Title: Human T cell proteins captured by an m6A-methylated versus unmethylated ARE-containing RNA probe

Synthetic RNA probes carrying an m6A-type RRACH motif (GGACU) next to an AU-rich element pentamer (UUAUU) were immobilised on beads, with a methylated adenosine or an unmodified control. They were incubated with lysates of activated human T cells pooled from several blood donors. Bound proteins were compared between the two probes by dimethyl isotope labelling, with the labels swapped between repeat experiments. N6-methyladenosine (m6A) is an mRNA modification recognised by YTH-domain reader proteins that promote mRNA decay, and AU-rich elements in 3' UTRs are classic signals for rapid mRNA turnover.

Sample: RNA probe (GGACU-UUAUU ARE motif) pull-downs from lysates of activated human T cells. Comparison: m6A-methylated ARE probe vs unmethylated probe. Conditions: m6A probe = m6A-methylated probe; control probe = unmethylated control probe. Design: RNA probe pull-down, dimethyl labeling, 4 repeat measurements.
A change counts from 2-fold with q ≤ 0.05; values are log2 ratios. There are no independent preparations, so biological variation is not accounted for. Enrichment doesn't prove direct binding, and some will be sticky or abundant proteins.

Of 1468 proteins tested, 16 were enriched.

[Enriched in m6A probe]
YTHDF1: +3.3; YTHDF3: +3.0; YTHDF2: +2.6; PATL1: +2.3; YTHDC1: +2.3; LSM1: +2.2; LSM4: +2.2; LSM3: +2.1; LSM6: +1.9; MACF1: +1.8; LSM2: +1.7; YTHDC2: +1.5; WDR24: +1.3; MIOS: +1.2; LSM7: +1.1.
SEH1L: +1.1.

All three cytoplasmic YTHDF readers and the YTH-domain proteins YTHDC1 and YTHDC2 are enriched on the methylated probe. So are LSM1, LSM2, LSM3, LSM4, LSM6 and LSM7 and PATL1, which are components of the LSM1-7–PAT1 complex that links deadenylation to mRNA decapping and decay. Three GATOR2 subunits (WDR24, MIOS, SEH1L) also appear; note that these values reflect preferential binding in a pull-down, not cellular abundance.